Title: Arabidopsis thaliana CID10 – Polyadenylate-binding protein-interacting protein 10

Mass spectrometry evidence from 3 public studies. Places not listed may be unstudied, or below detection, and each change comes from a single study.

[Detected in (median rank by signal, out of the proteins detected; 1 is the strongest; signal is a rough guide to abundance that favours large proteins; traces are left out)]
* cell suspension culture | #3000 of 4800 (1 study)
* whole plant | #4500 of 7700 (2 studies, 2900 to 6200)

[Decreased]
* carbon starvation vs control with carbon, in atg7 knockout, in Arabidopsis thaliana plants: 1.6-fold (n=4)